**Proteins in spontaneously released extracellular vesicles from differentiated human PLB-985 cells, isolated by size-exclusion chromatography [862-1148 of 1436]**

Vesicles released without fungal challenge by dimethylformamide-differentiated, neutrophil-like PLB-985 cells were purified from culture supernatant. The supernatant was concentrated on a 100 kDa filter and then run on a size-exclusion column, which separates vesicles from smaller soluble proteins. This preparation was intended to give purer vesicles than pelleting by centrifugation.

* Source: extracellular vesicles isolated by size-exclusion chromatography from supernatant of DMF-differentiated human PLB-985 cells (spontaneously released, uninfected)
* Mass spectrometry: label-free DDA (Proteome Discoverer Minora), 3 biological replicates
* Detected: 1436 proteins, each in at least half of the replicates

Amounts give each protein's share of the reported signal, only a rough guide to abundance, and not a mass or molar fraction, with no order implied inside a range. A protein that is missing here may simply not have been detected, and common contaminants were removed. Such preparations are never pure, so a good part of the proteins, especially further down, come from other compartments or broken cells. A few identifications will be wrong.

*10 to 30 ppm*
gene,accession,protein_name
ABCC4,O15439,ATP-binding cassette sub-family C member 4
ABCE1,P61221,ATP-binding cassette sub-family E member 1
ABRACL,Q9P1F3,Costars family protein ABRACL
ACO2,A0A7I2V3F1,"Aconitate hydratase, mitochondrial"
ACP1,P24666,Low molecular weight phosphotyrosine protein phosphatase
ADA,F5GWI4,Adenosine deaminase
ADK,P55263,Adenosine kinase
AKR1A1,P14550,Aldo-keto reductase family 1 member A1
ALDH3B1,P43353,Aldehyde dehydrogenase family 3 member B1
AP1G1,O43747,AP-1 complex subunit gamma-1
APEX1,P27695,DNA repair nuclease/redox regulator APEX1
APOD,P05090,Apolipoprotein D
ARCN1,P48444,Coatomer subunit delta
ARHGAP1,Q07960,Rho GTPase-activating protein 1
ARHGAP25,B7Z8K7,Rho GTPase-activating protein 25
ARHGEF1,Q92888,Rho guanine nucleotide exchange factor 1
ARHGEF6,Q15052,Rho guanine nucleotide exchange factor 6
ASL,A0A5F9ZHM8,Argininosuccinate lyase
ATL3,F5H6I7,Atlastin-3
ATP5F1D,P30049,"ATP synthase F(1) complex subunit delta, mitochondrial"
ATP5ME,P56385,"ATP synthase F(0) complex subunit e, mitochondrial"
ATP5PO,P48047,"ATP synthase peripheral stalk subunit OSCP, mitochondrial"
AZGP1,P25311,Zinc-alpha-2-glycoprotein
BCAT2,B3KSI3,Branched-chain-amino-acid aminotransferase
BIN2,Q9UBW5,Bridging integrator 2
BST2,Q10589,Bone marrow stromal antigen 2
C4B,F5GXS0,C4a anaphylatoxin
CAD,P27708,Multifunctional protein CAD
CAP1,Q01518,Adenylyl cyclase-associated protein 1
CAPZA2,P47755,F-actin-capping protein subunit alpha-2
CBX3,Q13185,Chromobox protein homolog 3
CEACAM6,P40199,Cell adhesion molecule CEACAM6
CFD,P00746,Complement factor D
CHMP2B,A0A087WW88,Charged multivesicular body protein 2b
CHMP6,Q96FZ7,Charged multivesicular body protein 6
CLDND1,D6RD48,Claudin domain-containing protein 1
CLEC12A,Q5QGZ9,C-type lectin domain family 12 member A
CMPK1,P30085,UMP-CMP kinase
CNPY3,Q9BT09,Protein canopy homolog 3
COPS3,Q9UNS2,COP9 signalosome complex subunit 3
COPS4,D6RAX7,COP9 signalosome complex subunit 4
CORO1B,Q9BR76,Coronin-1B
COX4I1,P13073,"Cytochrome c oxidase subunit 4 isoform 1, mitochondrial"
CS,O75390,"Citrate synthase, mitochondrial"
CSNK2A1,E7EU96,Casein kinase II subunit alpha
CSNK2A2,H3BNI9,Casein kinase II subunit alpha'
CSNK2B,P67870,Casein kinase II subunit beta
CSRP1,P21291,Cysteine and glycine-rich protein 1
CTSA,P10619,Lysosomal protective protein
CXCR4,P61073,C-X-C chemokine receptor type 4
CYB5R3,B1AHF3,NADH-cytochrome b5 reductase 3
CYFIP1,Q7L576,Cytoplasmic FMR1-interacting protein 1
DGKZ,Q13574,Diacylglycerol kinase zeta
DHX15,O43143,ATP-dependent RNA helicase DHX15
DLD,P09622,"Dihydrolipoyl dehydrogenase, mitochondrial"
DNPEP,E5RIA4,Aspartyl aminopeptidase
ECHS1,P30084,"Enoyl-CoA hydratase, mitochondrial"
ECI1,P42126,"Enoyl-CoA delta isomerase 1, mitochondrial"
EDC4,Q6P2E9,Enhancer of mRNA-decapping protein 4
EEF1E1-BLOC1S5,C9J1V9,EEF1E1-BLOC1S5 readthrough (NMD candidate)
EIF3B,P55884,Eukaryotic translation initiation factor 3 subunit B
EIF3C,Q99613,Eukaryotic translation initiation factor 3 subunit C
EIF3D,O15371,Eukaryotic translation initiation factor 3 subunit D
EIF3F,H0YDT6,Eukaryotic translation initiation factor 3 subunit F
EIF3J,O75822,Eukaryotic translation initiation factor 3 subunit J
EIF3K,Q9UBQ5,Eukaryotic translation initiation factor 3 subunit K
ELAVL1,Q15717,ELAV-like protein 1
ELMO1,Q92556,Engulfment and cell motility protein 1
ELOC,Q15369,Elongin-C
EMB,D6RDX7,Embigin
ERBIN,Q96RT1,Erbin
EVI2B,P34910,Protein EVI2B
EWSR1,B0QYK0,RNA-binding protein EWS
FARSA,Q9Y285,Phenylalanine--tRNA ligase alpha subunit
FCGR1A,P12314,High affinity immunoglobulin gamma Fc receptor I
FKBP2,P26885,Peptidyl-prolyl cis-trans isomerase FKBP2
FLII,Q13045,Protein flightless-1 homolog
FLOT1,A0A140T9R1,Flotillin
FUBP1,Q96AE4,Far upstream element-binding protein 1
FUCA1,P04066,Tissue alpha-L-fucosidase
GAA,P10253,Lysosomal alpha-glucosidase
GAS7,O60861,Growth arrest-specific protein 7
GBE1,Q04446,"1,4-alpha-glucan-branching enzyme"
GLRX,P35754,Glutaredoxin-1
GRK2,P25098,Beta-adrenergic receptor kinase 1
GSPT1,P15170,Eukaryotic peptide chain release factor GTP-binding subunit ERF3A
hCG_2039566,A0A0U1RR32,Histone H2A
HCLS1,P14317,Hematopoietic lineage cell-specific protein
HK2,E9PB90,Hexokinase
HNRNPH3,P31942,Heterogeneous nuclear ribonucleoprotein H3
HNRNPR,B4DT28,Heterogeneous nuclear ribonucleoprotein R
HPCAL1,P37235,Hippocalcin-like protein 1
HSD17B11,Q8NBQ5,Estradiol 17-beta-dehydrogenase 11
HSD17B12,Q53GQ0,Very-long-chain 3-oxoacyl-CoA reductase
HSD17B4,P51659,Peroxisomal multifunctional enzyme type 2
IDH2,P48735,"Isocitrate dehydrogenase [NADP], mitochondrial"
IGF2BP1,Q9NZI8,Insulin-like growth factor 2 mRNA-binding protein 1
IGSF8,Q969P0,Immunoglobulin superfamily member 8
ILK,A0A0A0MTH3,59 kDa serine/threonine-protein kinase
IMPA1,H0YBL1,Inositol-1-monophosphatase
IPO7,O95373,Importin-7
ISOC1,Q96CN7,Isochorismatase domain-containing protein 1
KCTD12,Q96CX2,BTB/POZ domain-containing protein KCTD12
KIF14,Q15058,Kinesin-like protein KIF14
KIF4A,O95239,Chromosome-associated kinesin KIF4A
KYAT3,Q6YP21,Kynurenine--oxoglutarate transaminase 3
LGALS1,P09382,Galectin-1
LUC7L2,Q9Y383,Putative RNA-binding protein Luc7-like 2
LY75,O60449,Lymphocyte antigen 75
MAN2B2,Q9Y2E5,Epididymis-specific alpha-mannosidase
MARCKS,P29966,Myristoylated alanine-rich C-kinase substrate
MARK2,E7ETY4,Non-specific serine/threonine protein kinase
MARS1,P56192,"Methionine--tRNA ligase, cytoplasmic"
MECP2,P51608,Methyl-CpG-binding protein 2
MITD1,H7C3Q6,MIT domain-containing protein 1
MOGS,A0A3B3IRK6,Mannosyl-oligosaccharide glucosidase
MRI1,Q9BV20,Methylthioribose-1-phosphate isomerase
MSRA,Q9UJ68,Mitochondrial peptide methionine sulfoxide reductase
MYADM,C9JJV6,Myeloid-associated differentiation marker
MYO18A,Q92614,Unconventional myosin-XVIIIa
MYO5A,F8WE88,Unconventional myosin-Va
NAA15,Q9BXJ9,"N-alpha-acetyltransferase 15, NatA auxiliary subunit"
NANS,Q9NR45,N-acetylneuraminate-9-phosphate synthase
NIT2,Q9NQR4,Omega-amidase NIT2
NNT,Q13423,"NAD(P) transhydrogenase, mitochondrial"
NUDC,Q9Y266,Nuclear migration protein nudC
OXCT1,P55809,"Succinyl-CoA:3-ketoacid coenzyme A transferase 1, mitochondrial"
PAFAH1B1,P43034,Platelet-activating factor acetylhydrolase IB subunit beta
PAFAH1B3,Q15102,Platelet-activating factor acetylhydrolase IB subunit alpha1
PAK2,Q13177,Serine/threonine-protein kinase PAK 2
PARVG,Q9HBI0,Gamma-parvin
PCBP2,F8VZX2,Poly(rC)-binding protein 2
PDHA1,P08559,"Pyruvate dehydrogenase E1 component subunit alpha, somatic form, mitochondrial"
PFDN5,Q99471,Prefoldin subunit 5
PFKP,Q01813,"ATP-dependent 6-phosphofructokinase, platelet type"
PGRMC1,O00264,Membrane-associated progesterone receptor component 1
PHB2,Q99623,Prohibitin-2
PILRA,C9JJ79,Paired immunoglobulin-like type 2 receptor alpha
PIP4K2A,P48426,Phosphatidylinositol 5-phosphate 4-kinase type-2 alpha
PLBD2,Q8NHP8,Putative phospholipase B-like 2
PLEC,Q15149,Plectin
PMM2,O15305,Phosphomannomutase 2
PPA2,Q9H2U2,"Inorganic pyrophosphatase 2, mitochondrial"
PPIL1,Q9Y3C6,Peptidyl-prolyl cis-trans isomerase-like 1
PPP2R2A,P63151,Serine/threonine-protein phosphatase 2A 55 kDa regulatory subunit B alpha isoform
PPT1,A0A286YFF7,Palmitoyl-protein hydrolase 1
PREX1,Q8TCU6,"Phosphatidylinositol 3,4,5-trisphosphate-dependent Rac exchanger 1 protein"
PRKACA,P17612,cAMP-dependent protein kinase catalytic subunit alpha
PRKAR1A,P10644,cAMP-dependent protein kinase type I-alpha regulatory subunit
PRKCA,P17252,Protein kinase C alpha type
PRPS2,P11908,Ribose-phosphate pyrophosphokinase 2
PRSS1,E7EQ64,Trypsin-1
PRSS3P2,Q8NHM4,Putative trypsin-6
PSMB10,P40306,Proteasome subunit beta type-10
PSMC1,P62191,26S proteasome regulatory subunit 4
PSMD11,O00231,26S proteasome non-ATPase regulatory subunit 11
PSMD14,O00487,26S proteasome non-ATPase regulatory subunit 14
PTGES3,A0A087WYT3,Prostaglandin E synthase 3
PTRHD1,Q6GMV3,Putative peptidyl-tRNA hydrolase PTRHD1
RAB18,Q9NP72,Ras-related protein Rab-18
RAB1A,P62820,Ras-related protein Rab-1A
RAB32,Q13637,Ras-related protein Rab-32
RAB4B,P61018,Ras-related protein Rab-4B
RAB5B,P61020,Ras-related protein Rab-5B
RAD23B,P54727,UV excision repair protein RAD23 homolog B
RALY,Q5QPL9,RNA-binding protein Raly
RANBP1,P43487,Ran-specific GTPase-activating protein
RASA2,A0A0A0MSJ9,Ras GTPase-activating protein 2
RCC1,P18754,Regulator of chromosome condensation
RER1,Q5T093,Protein RER1
RGS14,O43566,Regulator of G-protein signaling 14
RPIA,P49247,Ribose-5-phosphate isomerase
RPL9,A0A2R8Y5Y7,60S ribosomal protein L9
RPN2,P04844,Dolichyl-diphosphooligosaccharide--protein glycosyltransferase subunit 2
RPS10,P46783,Small ribosomal subunit protein eS10
RPS6KA3,B1AXG1,Non-specific serine/threonine protein kinase
RTCB,Q9Y3I0,RNA-splicing ligase RtcB homolog
SARS1,Q5T5C7,Seryl-tRNA synthetase
SASH3,O75995,SAM and SH3 domain-containing protein 3
SCARB2,A0A1W2PPU6,Lysosome membrane protein 2
SCP2,H0YF61,Sterol carrier protein 2
SEC22B,O75396,Vesicle-trafficking protein SEC22b
SEC62,Q99442,Translocation protein SEC62
SEPTIN6,Q14141,Septin-6
SEPTIN9,K7EL40,Septin-9
SF3B2,H0YEX5,Splicing factor 3B subunit 2
SH3KBP1,Q96B97,SH3 domain-containing kinase-binding protein 1
SIGLEC7,Q9Y286,Sialic acid-binding Ig-like lectin 7
SKAP2,O75563,Src kinase-associated phosphoprotein 2
SLC12A6,A0A6Q8PH21,Solute carrier family 12 member 6
SLC2A1,P11166,"Solute carrier family 2, facilitated glucose transporter member 1"
SLC4A2,A0A7I2V5T6,Anion exchange protein 2
SMC3,Q9UQE7,Structural maintenance of chromosomes protein 3
SNF8,Q96H20,Vacuolar-sorting protein SNF8
SNRPA1,P09661,U2 small nuclear ribonucleoprotein A'
SNRPE,P62304,Small nuclear ribonucleoprotein E
SPCS2,A0A087WUC6,Microsomal signal peptidase 25 kDa subunit
SPNS1,Q9H2V7,Protein spinster homolog 1
STK4,Q13043,Serine/threonine-protein kinase 4
SUCLG2,Q96I99,"Succinate--CoA ligase [GDP-forming] subunit beta, mitochondrial"
SUGT1,Q9Y2Z0,Protein SGT1 homolog
SWAP70,Q9UH65,Switch-associated protein 70
TAOK1,Q7L7X3,Serine/threonine-protein kinase TAO1
TCIRG1,Q13488,V-type proton ATPase 116 kDa subunit a 3
TESC,Q96BS2,Calcineurin B homologous protein 3
TGOLN2,O43493,Trans-Golgi network integral membrane protein 2
TMX1,Q9H3N1,Thioredoxin-related transmembrane protein 1
TNFAIP2,Q03169,Tumor necrosis factor alpha-induced protein 2
TNFAIP3,A0A087WU80,Ubiquitinyl hydrolase 1
TOLLIP,Q9H0E2,Toll-interacting protein
TTLL12,Q14166,Tubulin--tyrosine ligase-like protein 12
TXNL1,K7ER96,Thioredoxin-like protein 1
UBA2,Q9UBT2,SUMO-activating enzyme subunit 2
UNC13D,Q70J99,Protein unc-13 homolog D
USP14,P54578,Ubiquitin carboxyl-terminal hydrolase 14
USP5,P45974,Ubiquitin carboxyl-terminal hydrolase 5
VAMP7,P51809,Vesicle-associated membrane protein 7
VAV1,F5H5P4,Proto-oncogene vav
VPS25,Q9BRG1,Vacuolar protein-sorting-associated protein 25
VPS26A,S4R3Q6,Vacuolar protein sorting-associated protein 26A
ZDHHC5,Q9C0B5,Palmitoyltransferase ZDHHC5

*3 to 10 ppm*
symbol,accession,protein
40S,H3BN98,40S ribosomal protein S15a
ACAT1,A0A5F9ZHL1,"Acetyl-CoA acetyltransferase, mitochondrial"
ACSL3,O95573,Fatty acid CoA ligase Acsl3
ADCY7,P51828,Adenylate cyclase type 7
ADSS2,P30520,Adenylosuccinate synthetase isozyme 2
AIFM1,A0A6Q8PFW2,"Apoptosis-inducing factor 1, mitochondrial"
ALAD,P13716,Delta-aminolevulinic acid dehydratase
ANXA2,H0YNP5,Annexin
ARHGAP4,E9PCM6,Rho GTPase-activating protein 4
BOLA2,Q9H3K6,BolA-like protein 2
BZW1,Q7L1Q6,eIF5-mimic protein 2
C3,P01024,Complement C3
CFH,P08603,Complement factor H
CHMP1A,F8VUA2,Charged multivesicular body protein 1a
COPB1,P53618,Coatomer subunit beta
COPZ1,F8W156,Coatomer subunit zeta
DCTPP1,Q9H773,dCTP pyrophosphatase 1
DDX21,Q9NR30,Nucleolar RNA helicase 2
DDX6,P26196,Probable ATP-dependent RNA helicase DDX6
DEF6,Q9H4E7,Differentially expressed in FDCP 6 homolog
DKC1,O60832,H/ACA ribonucleoprotein complex subunit DKC1
DLST,P36957,"Dihydrolipoyllysine-residue succinyltransferase component of 2-oxoglutarate dehydrogenase complex, mitochondrial"
DRG1,Q9Y295,Developmentally-regulated GTP-binding protein 1
EIF4E,D6RBW1,Eukaryotic translation initiation factor 4E
ESYT2,A0A499FIX8,Extended synaptotagmin-2
ETF1,B7Z7P8,Eukaryotic peptide chain release factor subunit 1
EXOC7,A0A0A0MSB8,Exocyst complex component 7
FEN1,P39748,Flap endonuclease 1
GCN1,Q92616,Stalled ribosome sensor GCN1
GLG1,Q92896,Golgi apparatus protein 1
GLRX3,O76003,Glutaredoxin-3
GSS,P48637,Glutathione synthetase
H2AX,P16104,Histone H2AX
HSPH1,Q92598,Heat shock protein 105 kDa
LAMTOR2,Q9Y2Q5,Ragulator complex protein LAMTOR2
MAP4K4,E7ENQ1,Mitogen-activated protein kinase kinase kinase kinase 4
MLEC,Q14165,Malectin
NUDT1,P36639,Oxidized purine nucleoside triphosphate hydrolase
PIK3R1,P27986,Phosphatidylinositol 3-kinase regulatory subunit alpha
PMPCA,Q10713,Mitochondrial-processing peptidase subunit alpha
PPP1R7,C9J177,Protein phosphatase 1 regulatory subunit 7
PSMC6,A0A087X2I1,26S proteasome regulatory subunit 10B
PSME3,K7ESG5,Proteasome activator complex subunit 3
PYGB,P11216,"Glycogen phosphorylase, brain form"
RAB5A,P20339,Ras-related protein Rab-5A
RAC3,P60763,Ras-related C3 botulinum toxin substrate 3
RO60,P10155,RNA-binding protein RO60
RPL38,P63173,Large ribosomal subunit protein eL38
RRM1,P23921,Ribonucleoside-diphosphate reductase large subunit
SAA2-SAA4,A0A096LPE2,SAA2-SAA4 readthrough
SEC24C,G5EA31,Protein transport protein Sec24C
SEC31A,H7BXG7,Protein transport protein Sec31A
SLC35A4,L0R6Q1,SLC35A4 upstream open reading frame protein
SORL1,Q92673,Sortilin-related receptor
SRP72,O76094,Signal recognition particle subunit SRP72
SSR4,P51571,Translocon-associated protein subunit delta
THEMIS2,Q5TEJ8,Protein THEMIS2
THOP1,P52888,Thimet oligopeptidase
TIMP1,P01033,Metalloproteinase inhibitor 1
TMEM50A,O95807,Transmembrane protein 50A
TMPO,H0YJH7,"Lamina-associated polypeptide 2, isoforms beta/gamma"
TPM4,A0A2R8Y5V9,Tropomyosin alpha-4 chain
TST,Q16762,Thiosulfate sulfurtransferase
UCHL3,A0A087WTB8,Ubiquitin carboxyl-terminal hydrolase
USO1,O60763,General vesicular transport factor p115
VPS36,Q86VN1,Vacuolar protein-sorting-associated protein 36